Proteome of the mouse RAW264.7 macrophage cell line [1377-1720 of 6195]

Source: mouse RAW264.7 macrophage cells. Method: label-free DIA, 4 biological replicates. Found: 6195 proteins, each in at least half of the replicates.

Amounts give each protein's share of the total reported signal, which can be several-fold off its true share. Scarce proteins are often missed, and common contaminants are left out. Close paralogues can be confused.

1377. Fcer1g, High affinity immunoglobulin epsilon receptor subunit gamma [81 ppm]
1378. Gfpt1, Glutamine--fructose-6-phosphate aminotransferase [isomerizing] 1 [81 ppm]
1379. Cfdp1, Craniofacial development protein 1 [81 ppm]
1380. Ik, Protein Red [81 ppm]
1381. Nomo1, BOS complex subunit NOMO1 [81 ppm]
1382. Ugt1a7, UDP-glucuronosyltransferase 1A7 [81 ppm]
1383. Cyth4, Cytohesin-4 [81 ppm]
1384. Plekha2, Pleckstrin homology domain-containing family A member 2 [81 ppm]
1385. Mecr, Enoyl-[acyl-carrier-protein] reductase, mitochondrial [81 ppm]
1386. Adk, Adenosine kinase [81 ppm]
1387. Klhdc4, Kelch domain-containing protein 4 [81 ppm]
1388. Nop58, Nucleolar protein 58 [81 ppm]
1389. Mlec, Malectin [81 ppm]
1390. Bcap29, B-cell receptor-associated protein 29 [81 ppm]
1391. Prps1, Ribose-phosphate pyrophosphokinase 1 [81 ppm]
1392. Mrps27, Small ribosomal subunit protein mS27 [81 ppm]
1393. Ccar2, Cell cycle and apoptosis regulator protein 2 [81 ppm]
1394. Pmpca, Mitochondrial-processing peptidase subunit alpha [81 ppm]
1395. Rap2b/Rap2a/Rap2c, Ras-related protein Rap-2b [81 ppm]
1396. Abraxas2, BRISC complex subunit Abraxas 2 [80 ppm]
1397. Pgam5, Serine/threonine-protein phosphatase PGAM5, mitochondrial [80 ppm]
1398. Rnf114, E3 ubiquitin-protein ligase RNF114 [80 ppm]
1399. Cryz, Quinone oxidoreductase [80 ppm]
1400. Lyn, Tyrosine-protein kinase Lyn [80 ppm]
1401. Fkbp15, FK506-binding protein 15 [80 ppm]
1402. Pnpt1, Polyribonucleotide nucleotidyltransferase 1, mitochondrial [80 ppm]
1403. Hmgb3, High mobility group protein B3 [80 ppm]
1404. Cadm1, Cell adhesion molecule 1 [80 ppm]
1405. Dnpep, Aspartyl aminopeptidase [80 ppm]
1406. Hmox2, Heme oxygenase 2 [80 ppm]
1407. Capns1, Calpain small subunit 1 [80 ppm]
1408. Adpgk, ADP-dependent glucokinase [80 ppm]
1409. Atp2b1, Plasma membrane calcium-transporting ATPase 1 [80 ppm]
1410. Sord, Sorbitol dehydrogenase [79 ppm]
1411. Cyrib, CYFIP-related Rac1 interactor B [79 ppm]
1412. Derl1, Derlin-1 [79 ppm]
1413. Sh3gl1, Endophilin-A2 [79 ppm]
1414. Safb2, Scaffold attachment factor B2 [79 ppm]
1415. Mrps22, Small ribosomal subunit protein mS22 [79 ppm]
1416. Ndufs2, NADH dehydrogenase [ubiquinone] iron-sulfur protein 2, mitochondrial [79 ppm]
1417. Ranbp2, E3 SUMO-protein ligase RanBP2 [79 ppm]
1418. Vamp3/Vamp2, Vesicle-associated membrane protein 3 [79 ppm]
1419. Nckap1l, Nck-associated protein 1-like [79 ppm]
1420. Acadsb, Short/branched chain specific acyl-CoA dehydrogenase, mitochondrial [79 ppm]
1421. Rfc3, Replication factor C subunit 3 [79 ppm]
1422. Nsdhl, Sterol-4-alpha-carboxylate 3-dehydrogenase, decarboxylating [79 ppm]
1423. Hdgfl2, Hepatoma-derived growth factor-related protein 2 [79 ppm]
1424. Gphn, Gephyrin [79 ppm]
1425. Ctsc, Dipeptidyl peptidase 1 [79 ppm]
1426. Reep5, Receptor expression-enhancing protein 5 [79 ppm]
1427. Fads2, Acyl-CoA 6-desaturase [78 ppm]
1428. Rps6ka3, Ribosomal protein S6 kinase alpha-3 [78 ppm]
1429. Arsb, Arylsulfatase B [78 ppm]
1430. Ppt1, Palmitoyl-protein thioesterase 1 [78 ppm]
1431. Snx27, Sorting nexin-27 [78 ppm]
1432. Emc7, Endoplasmic reticulum membrane protein complex subunit 7 [78 ppm]
1433. Fxr1, RNA-binding protein FXR1 [78 ppm]
1434. Rnmt, mRNA cap guanine-N(7) methyltransferase [78 ppm]
1435. Mrpl24, Large ribosomal subunit protein uL24m [78 ppm]
1436. Tubg1, Tubulin gamma-1 chain [78 ppm]
1437. Alcam, CD166 antigen [78 ppm]
1438. Kbtbd11, Kelch repeat and BTB domain-containing protein 11 [78 ppm]
1439. Cops4, COP9 signalosome complex subunit 4 [78 ppm]
1440. Prpf6, Pre-mRNA-processing factor 6 [77 ppm]
1441. Osgep, tRNA N6-adenosine threonylcarbamoyltransferase [77 ppm]
1442. Ilk, Scaffold protein ILK [77 ppm]
1443. Plod1, Procollagen-lysine,2-oxoglutarate 5-dioxygenase 1 [77 ppm]
1444. Rdh11, Retinol dehydrogenase 11 [77 ppm]
1445. Frg1, Protein FRG1 [77 ppm]
1446. Ube2v2, Ubiquitin-conjugating enzyme E2 variant 2 [77 ppm]
1447. Gmpr2, GMP reductase 2 [77 ppm]
1448. Preb, Guanine nucleotide-exchange factor SEC12 [77 ppm]
1449. Stat1, Signal transducer and activator of transcription 1 [77 ppm]
1450. Sfxn3, Sideroflexin-3 [77 ppm]
1451. Wdr12, Ribosome biogenesis protein WDR12 [76 ppm]
1452. Ndufs5, NADH dehydrogenase [ubiquinone] iron-sulfur protein 5 [76 ppm]
1453. Ube2z, Ubiquitin-conjugating enzyme E2 Z [76 ppm]
1454. Drg1, Developmentally-regulated GTP-binding protein 1 [76 ppm]
1455. Iah1, Isoamyl acetate-hydrolyzing esterase 1 homolog [76 ppm]
1456. Sacm1l, Phosphatidylinositol-3-phosphatase SAC1 [76 ppm]
1457. Eef1e1, Eukaryotic translation elongation factor 1 epsilon-1 [76 ppm]
1458. Znf207, BUB3-interacting and GLEBS motif-containing protein ZNF207 [76 ppm]
1459. Nfs1, Cysteine desulfurase [76 ppm]
1460. Asah1, Acid ceramidase [76 ppm]
1461. Srp68, Signal recognition particle subunit SRP68 [75 ppm]
1462. Ncbp2, Nuclear cap-binding protein subunit 2 [75 ppm]
1463. Pde12, 2',5'-phosphodiesterase 12 [75 ppm]
1464. Nup50, Nuclear pore complex protein Nup50 [75 ppm]
1465. Zpr1, Zinc finger protein ZPR1 [75 ppm]
1466. Lypla1, Acyl-protein thioesterase 1 [75 ppm]
1467. Hspa14, Heat shock 70 kDa protein 14 [75 ppm]
1468. Tm9sf4, Transmembrane 9 superfamily member 4 [75 ppm]
1469. Dnttip2, Deoxynucleotidyltransferase terminal-interacting protein 2 [75 ppm]
1470. Pitpna, Phosphatidylinositol transfer protein alpha isoform [75 ppm]
1471. Pdcd5, Programmed cell death protein 5 [75 ppm]
1472. Nop10, H/ACA ribonucleoprotein complex subunit 3 [75 ppm]
1473. Aco1, Cytoplasmic aconitate hydratase [75 ppm]
1474. Prpf3, U4/U6 small nuclear ribonucleoprotein Prp3 [75 ppm]
1475. Supt5h, Transcription elongation factor SPT5 [75 ppm]
1476. Lyar, Cell growth-regulating nucleolar protein [74 ppm]
1477. Rsl24d1, Probable ribosome biogenesis protein RLP24 [74 ppm]
1478. Mtch2, Mitochondrial carrier homolog 2 [74 ppm]
1479. Arpc5l, Actin-related protein 2/3 complex subunit 5-like protein [74 ppm]
1480. Mapk3, Mitogen-activated protein kinase 3 [74 ppm]
1481. Golim4, Golgi integral membrane protein 4 [74 ppm]
1482. Drg2, Developmentally-regulated GTP-binding protein 2 [74 ppm]
1483. Comtd1, Catechol O-methyltransferase domain-containing protein 1 [74 ppm]
1484. Zcchc8, Zinc finger CCHC domain-containing protein 8 [74 ppm]
1485. As3mt, Arsenite methyltransferase [74 ppm]
1486. Bag6, Large proline-rich protein BAG6 [74 ppm]
1487. Stxbp1, Syntaxin-binding protein 1 [74 ppm]
1488. Fdxr, NADPH:adrenodoxin oxidoreductase, mitochondrial [74 ppm]
1489. Ivd, Isovaleryl-CoA dehydrogenase, mitochondrial [74 ppm]
1490. Tial1, Nucleolysin TIAR [74 ppm]
1491. Pld3, 5'-3' exonuclease PLD3 [73 ppm]
1492. Cops3, COP9 signalosome complex subunit 3 [73 ppm]
1493. Man2b1, Lysosomal alpha-mannosidase [73 ppm]
1494. Hnrnpll, Heterogeneous nuclear ribonucleoprotein L-like [73 ppm]
1495. Scamp2, Secretory carrier-associated membrane protein 2 [73 ppm]
1496. Wdr43, WD repeat-containing protein 43 [73 ppm]
1497. Sf3b4, Splicing factor 3B subunit 4 [73 ppm]
1498. Smpdl3b, Acid sphingomyelinase-like phosphodiesterase 3b [73 ppm]
1499. Smarcc1, SWI/SNF complex subunit SMARCC1 [73 ppm]
1500. Rpa2, Replication protein A 32 kDa subunit [73 ppm]
1501. Inf2, Inverted formin-2 [73 ppm]
1502. Emc2, ER membrane protein complex subunit 2 [73 ppm]
1503. Sec63, Translocation protein SEC63 homolog [73 ppm]
1504. Apeh, Acylamino-acid-releasing enzyme [72 ppm]
1505. Dpp7, Dipeptidyl peptidase 2 [72 ppm]
1506. Celf1, CUGBP Elav-like family member 1 [72 ppm]
1507. Pcyt1a, Choline-phosphate cytidylyltransferase A [72 ppm]
1508. Pdcd11, Protein RRP5 homolog [72 ppm]
1509. Nucb2, Nucleobindin-2 [72 ppm]
1510. Glyr1, Cytokine-like nuclear factor N-PAC [72 ppm]
1511. Acp6, Lysophosphatidic acid phosphatase type 6 [72 ppm]
1512. Ufm1, Ubiquitin-fold modifier 1 [72 ppm]
1513. Ptgr2, Prostaglandin reductase 2 [72 ppm]
1514. Oxsr1, Serine/threonine-protein kinase OSR1 [72 ppm]
1515. Ddx27, Probable ATP-dependent RNA helicase DDX27 [72 ppm]
1516. Utp3, Something about silencing protein 10 [72 ppm]
1517. Crkl, Crk-like protein [72 ppm]
1518. Mfap1a/Mfap1b, Microfibrillar-associated protein 1A [72 ppm]
1519. Casp8, Caspase-8 [72 ppm]
1520. Nob1, RNA-binding protein NOB1 [72 ppm]
1521. Zranb2, Zinc finger Ran-binding domain-containing protein 2 [72 ppm]
1522. Trmt2a, tRNA (uracil-5-)-methyltransferase homolog A [72 ppm]
1523. Tmx3, Protein disulfide-isomerase TMX3 [71 ppm]
1524. Srp9, Signal recognition particle 9 kDa protein [71 ppm]
1525. Ptpn1, Tyrosine-protein phosphatase non-receptor type 1 [71 ppm]
1526. Magt1, Dolichyl-diphosphooligosaccharide--protein glycosyltransferase subunit MAGT1 [71 ppm]
1527. Mrps14, Small ribosomal subunit protein uS14m [71 ppm]
1528. Rp2, Protein XRP2 [71 ppm]
1529. Bysl, Bystin [71 ppm]
1530. Ensa, Alpha-endosulfine [71 ppm]
1531. Zc3hav1, Zinc finger CCCH-type antiviral protein 1 [71 ppm]
1532. Arpin, Arpin [71 ppm]
1533. Acot13, Acyl-coenzyme A thioesterase 13 [71 ppm]
1534. Slc25a12, Electrogenic aspartate/glutamate antiporter SLC25A12, mitochondrial [71 ppm]
1535. Rrp9, U3 small nucleolar RNA-interacting protein 2 [71 ppm]
1536. Nubp2, Cytosolic Fe-S cluster assembly factor NUBP2 [70 ppm]
1537. Tomm34, Mitochondrial import receptor subunit TOM34 [70 ppm]
1538. Polr2b, DNA-directed RNA polymerase II subunit RPB2 [70 ppm]
1539. Exosc6, Exosome complex component MTR3 [70 ppm]
1540. Psap, Prosaposin [70 ppm]
1541. Hagh, Hydroxyacylglutathione hydrolase, mitochondrial [70 ppm]
1542. Tars2, Threonine--tRNA ligase, mitochondrial [70 ppm]
1543. Arfgap2, ADP-ribosylation factor GTPase-activating protein 2 [70 ppm]
1544. Gpd1l, Glycerol-3-phosphate dehydrogenase 1-like protein [70 ppm]
1545. Tes, Testin [70 ppm]
1546. Mrps35, Small ribosomal subunit protein mS35 [70 ppm]
1547. Pafah1b1, Platelet-activating factor acetylhydrolase IB subunit beta [70 ppm]
1548. Pds5a, Sister chromatid cohesion protein PDS5 homolog A [70 ppm]
1549. Sec13, Protein SEC13 homolog [70 ppm]
1550. Rab31, Ras-related protein Rab-31 [70 ppm]
1551. Bri3bp, BRI3-binding protein [70 ppm]
1552. Galk2, N-acetylgalactosamine kinase [70 ppm]
1553. Dglucy, D-glutamate cyclase, mitochondrial [70 ppm]
1554. Diaph1, Protein diaphanous homolog 1 [70 ppm]
1555. Gss, Glutathione synthetase [70 ppm]
1556. Vcl, Vinculin [70 ppm]
1557. Nup98, Nuclear pore complex protein Nup98-Nup96 [70 ppm]
1558. Rrp8, Ribosomal RNA-processing protein 8 [69 ppm]
1559. Tmed4, Transmembrane emp24 domain-containing protein 4 [69 ppm]
1560. Fip1l1, Pre-mRNA 3'-end-processing factor FIP1 [69 ppm]
1561. Rprd1b, Regulation of nuclear pre-mRNA domain-containing protein 1B [69 ppm]
1562. Trnt1, CCA tRNA nucleotidyltransferase 1, mitochondrial [69 ppm]
1563. Dusp3, Dual specificity protein phosphatase 3 [69 ppm]
1564. Sar1b, Small COPII coat GTPase SAR1B [69 ppm]
1565. Ccdc22, Coiled-coil domain-containing protein 22 [69 ppm]
1566. Smarca4, SWI/SNF-related matrix-associated actin-dependent regulator of chromatin subfamily A member 4 [69 ppm]
1567. Dab2, Disabled homolog 2 [69 ppm]
1568. Sbds, Ribosome maturation protein SBDS [69 ppm]
1569. Larp4b, La-related protein 4B [69 ppm]
1570. Ddx24, ATP-dependent RNA helicase DDX24 [69 ppm]
1571. Ssr3, Translocon-associated protein subunit gamma [68 ppm]
1572. Cnpy3, Protein canopy homolog 3 [68 ppm]
1573. Smarcd2, SWI/SNF-related matrix-associated actin-dependent regulator of chromatin subfamily D member 2 [68 ppm]
1574. Luc7l2, Putative RNA-binding protein Luc7-like 2 [68 ppm]
1575. Mrpl50, Large ribosomal subunit protein mL50 [68 ppm]
1576. Naa25, N-alpha-acetyltransferase 25, NatB auxiliary subunit [68 ppm]
1577. Aldh3b1, Aldehyde dehydrogenase family 3 member B1 [68 ppm]
1578. Zc3h15, Zinc finger CCCH domain-containing protein 15 [68 ppm]
1579. Ufc1, Ubiquitin-fold modifier-conjugating enzyme 1 [68 ppm]
1580. Tmpo, Lamina-associated polypeptide 2, isoforms alpha/zeta [68 ppm]
1581. Ap1m1, AP-1 complex subunit mu-1 [68 ppm]
1582. Ecpas, Proteasome adapter and scaffold protein ECM29 [68 ppm]
1583. Atad1, Outer mitochondrial transmembrane helix translocase [68 ppm]
1584. Lsm7, U6 snRNA-associated Sm-like protein LSm7 [68 ppm]
1585. Tmem33, Transmembrane protein 33 [67 ppm]
1586. Scfd1, Sec1 family domain-containing protein 1 [67 ppm]
1587. Lamtor1, Ragulator complex protein LAMTOR1 [67 ppm]
1588. Ap3b1, AP-3 complex subunit beta-1 [67 ppm]
1589. Pmm2, Phosphomannomutase 2 [67 ppm]
1590. Cyfip1, Cytoplasmic FMR1-interacting protein 1 [67 ppm]
1591. Kif5c/Kif5a/Kif5b, Kinesin heavy chain isoform 5C [67 ppm]
1592. Fnbp1, Formin-binding protein 1 [67 ppm]
1593. Chmp1b1/Chmp1b2, Charged multivesicular body protein 1B1 [67 ppm]
1594. Mrps15, Small ribosomal subunit protein uS15m [67 ppm]
1595. Mtrex, Exosome RNA helicase MTR4 [67 ppm]
1596. Eea1, Early endosome antigen 1 [67 ppm]
1597. Mrpl17, Large ribosomal subunit protein bL17m [67 ppm]
1598. Gclc, Glutamate--cysteine ligase catalytic subunit [67 ppm]
1599. Necap1, Adaptin ear-binding coat-associated protein 1 [67 ppm]
1600. Ddx42, ATP-dependent RNA helicase DDX42 [67 ppm]
1601. Gripap1, GRIP1-associated protein 1 [67 ppm]
1602. Etfdh, Electron transfer flavoprotein-ubiquinone oxidoreductase, mitochondrial [67 ppm]
1603. Tsn, Translin [67 ppm]
1604. Grwd1, Glutamate-rich WD repeat-containing protein 1 [67 ppm]
1605. Prpsap2, Phosphoribosyl pyrophosphate synthase-associated protein 2 [66 ppm]
1606. S100a13, Protein S100-A13 [66 ppm]
1607. Nagpa, N-acetylglucosamine-1-phosphodiester alpha-N-acetylglucosaminidase [66 ppm]
1608. Card9, Caspase recruitment domain-containing protein 9 [66 ppm]
1609. Hnrnpul1, Heterogeneous nuclear ribonucleoprotein U-like protein 1 [66 ppm]
1610. Gnpda1, Glucosamine-6-phosphate deaminase 1 [66 ppm]
1611. Ddx47, Probable ATP-dependent RNA helicase DDX47 [66 ppm]
1612. Mcl1, Induced myeloid leukemia cell differentiation protein Mcl-1 homolog [66 ppm]
1613. Slc6a12, Sodium- and chloride-dependent betaine transporter [66 ppm]
1614. Gtf2f2, General transcription factor IIF subunit 2 [66 ppm]
1615. Fxyd5, FXYD domain-containing ion transport regulator 5 [66 ppm]
1616. Dnajc9, DnaJ homolog subfamily C member 9 [66 ppm]
1617. Smn1, Survival motor neuron protein [66 ppm]
1618. Ufl1, E3 UFM1-protein ligase 1 [66 ppm]
1619. Stt3b, Dolichyl-diphosphooligosaccharide--protein glycosyltransferase subunit STT3B [66 ppm]
1620. Ppp4c, Serine/threonine-protein phosphatase 4 catalytic subunit [66 ppm]
1621. Afdn, Afadin [66 ppm]
1622. Imp4, U3 small nucleolar ribonucleoprotein protein IMP4 [66 ppm]
1623. Dynll1, Dynein light chain 1, cytoplasmic [66 ppm]
1624. Iars2, Isoleucine--tRNA ligase, mitochondrial [65 ppm]
1625. Nudt21, Cleavage and polyadenylation specificity factor subunit 5 [65 ppm]
1626. Csf1r, Macrophage colony-stimulating factor 1 receptor [65 ppm]
1627. Slco4a1, Solute carrier organic anion transporter family member 4A1 [65 ppm]
1628. Micos13, MICOS complex subunit MIC13 [65 ppm]
1629. Sec62, Translocation protein SEC62 [65 ppm]
1630. Mrpl43, Large ribosomal subunit protein mL43 [65 ppm]
1631. Ap1b1/Ap2b1, AP-1 complex subunit beta-1 [65 ppm]
1632. Arrb2, Beta-arrestin-2 [65 ppm]
1633. Cyb5b, Cytochrome b5 type B [65 ppm]
1634. Selenbp1, Methanethiol oxidase [65 ppm]
1635. Naga, Alpha-N-acetylgalactosaminidase [65 ppm]
1636. Nceh1, Neutral cholesterol ester hydrolase 1 [65 ppm]
1637. Ndufb8, NADH dehydrogenase [ubiquinone] 1 beta subcomplex subunit 8, mitochondrial [65 ppm]
1638. Agfg1, Arf-GAP domain and FG repeat-containing protein 1 [65 ppm]
1639. Znf326, DBIRD complex subunit ZNF326 [64 ppm]
1640. Septin11, Septin-11 [64 ppm]
1641. Mpp1, 55 kDa erythrocyte membrane protein [64 ppm]
1642. Rbm28, RNA-binding protein 28 [64 ppm]
1643. Ctbp2, C-terminal-binding protein 2 [64 ppm]
1644. Ncoa5, Nuclear receptor coactivator 5 [64 ppm]
1645. Acadvl, Very long-chain specific acyl-CoA dehydrogenase, mitochondrial [64 ppm]
1646. Wdr77, Methylosome protein WDR77 [64 ppm]
1647. Lrpap1, Alpha-2-macroglobulin receptor-associated protein [64 ppm]
1648. Ipo9, Importin-9 [64 ppm]
1649. Msh6, DNA mismatch repair protein Msh6 [64 ppm]
1650. Afg3l2, Mitochondrial inner membrane m-AAA protease component AFG3L2 [64 ppm]
1651. Ndufa9, NADH dehydrogenase [ubiquinone] 1 alpha subcomplex subunit 9, mitochondrial [64 ppm]
1652. Polr1c, DNA-directed RNA polymerases I and III subunit RPAC1 [63 ppm]
1653. Tnfaip8l2, Tumor necrosis factor alpha-induced protein 8-like protein 2 [63 ppm]
1654. Gm2a, Ganglioside GM2 activator [63 ppm]
1655. Kpna3, Importin subunit alpha-4 [63 ppm]
1656. Fkbp5, Peptidyl-prolyl cis-trans isomerase FKBP5 [63 ppm]
1657. Gtpbp1, GTP-binding protein 1 [63 ppm]
1658. Smarcc2, SWI/SNF complex subunit SMARCC2 [63 ppm]
1659. Nipsnap1, Protein NipSnap homolog 1 [63 ppm]
1660. Rela, Transcription factor p65 [62 ppm]
1661. Rfc4, Replication factor C subunit 4 [62 ppm]
1662. Nherf1, Na(+)/H(+) exchange regulatory cofactor NHE-RF1 [62 ppm]
1663. Ncbp1, Nuclear cap-binding protein subunit 1 [62 ppm]
1664. Ptpn7, Tyrosine-protein phosphatase non-receptor type 7 [62 ppm]
1665. Kpna2, Importin subunit alpha-1 [62 ppm]
1666. Nup54, Nuclear pore complex protein Nup54 [62 ppm]
1667. Ctnnbl1, Beta-catenin-like protein 1 [62 ppm]
1668. Ncapd2, Condensin complex subunit 1 [62 ppm]
1669. Lims1, LIM and senescent cell antigen-like-containing domain protein 1 [62 ppm]
1670. Tor3a, Torsin-3A [62 ppm]
1671. Dis3, Exosome complex exonuclease RRP44 [62 ppm]
1672. Ubl5, Ubiquitin-like protein 5 [62 ppm]
1673. Rfc2, Replication factor C subunit 2 [62 ppm]
1674. Psmf1, Proteasome inhibitor PI31 subunit [62 ppm]
1675. Ccs, Copper chaperone for superoxide dismutase [62 ppm]
1676. Mki67, Proliferation marker protein Ki-67 [62 ppm]
1677. Macf1, Microtubule-actin cross-linking factor 1, isoforms 1/2/3/4 [62 ppm]
1678. S100a10, Protein S100-A10 [61 ppm]
1679. Slc2a1, Solute carrier family 2, facilitated glucose transporter member 1 [61 ppm]
1680. Napsa, Napsin-A [61 ppm]
1681. Smchd1, Structural maintenance of chromosomes flexible hinge domain-containing protein 1 [61 ppm]
1682. Shmt1, Serine hydroxymethyltransferase, cytosolic [61 ppm]
1683. Uba6, Ubiquitin-like modifier-activating enzyme 6 [61 ppm]
1684. Gpd2, Glycerol-3-phosphate dehydrogenase, mitochondrial [61 ppm]
1685. Q9D937, Uncharacterized protein C11orf98 homolog [61 ppm]
1686. Acaca, Acetyl-CoA carboxylase 1 [61 ppm]
1687. Dnaja3, DnaJ homolog subfamily A member 3, mitochondrial [61 ppm]
1688. Atp6ap2, Renin receptor [61 ppm]
1689. Sart1, U4/U6.U5 tri-snRNP-associated protein 1 [61 ppm]
1690. Tma7, Translation machinery-associated protein 7 [60 ppm]
1691. Memo1, Protein MEMO1 [60 ppm]
1692. Srpra, Signal recognition particle receptor subunit alpha [60 ppm]
1693. Cast, Calpastatin [60 ppm]
1694. Srprb, Signal recognition particle receptor subunit beta [60 ppm]
1695. Eif2b4, Translation initiation factor eIF2B subunit delta [60 ppm]
1696. Aarsd1, Alanyl-tRNA editing protein Aarsd1 [60 ppm]
1697. Ppan, Suppressor of SWI4 1 homolog [60 ppm]
1698. Vac14, Protein VAC14 homolog [60 ppm]
1699. Ykt6, Synaptobrevin homolog YKT6 [60 ppm]
1700. Apoo, MICOS complex subunit Mic26 [60 ppm]
1701. Grk2, Beta-adrenergic receptor kinase 1 [60 ppm]
1702. Nqo2, Ribosyldihydronicotinamide dehydrogenase [quinone] [60 ppm]
1703. Ppie, Peptidyl-prolyl cis-trans isomerase E [60 ppm]
1704. Otud4, OTU domain-containing protein 4 [60 ppm]
1705. Prrc2a, Protein PRRC2A [59 ppm]
1706. Tns3, Tensin-3 [59 ppm]
1707. Hyi, Putative hydroxypyruvate isomerase [59 ppm]
1708. Dera, Deoxyribose-phosphate aldolase [59 ppm]
1709. Xrcc1, DNA repair protein XRCC1 [59 ppm]
1710. Mrpl41, Large ribosomal subunit protein mL41 [59 ppm]
1711. Nit2, Omega-amidase NIT2 [59 ppm]
1712. Cope, Coatomer subunit epsilon [59 ppm]
1713. Ttc1, Tetratricopeptide repeat protein 1 [59 ppm]
1714. Nup35, Nucleoporin NUP35 [59 ppm]
1715. Igbp1, Immunoglobulin-binding protein 1 [59 ppm]
1716. Pitpnb, Phosphatidylinositol transfer protein beta isoform [59 ppm]
1717. Dpp3, Dipeptidyl peptidase 3 [59 ppm]
1718. Cks1b, Cyclin-dependent kinases regulatory subunit 1 [59 ppm]
1719. Uqcr10, Cytochrome b-c1 complex subunit 9 [59 ppm]
1720. Taco1, Translational activator of cytochrome c oxidase 1 [59 ppm]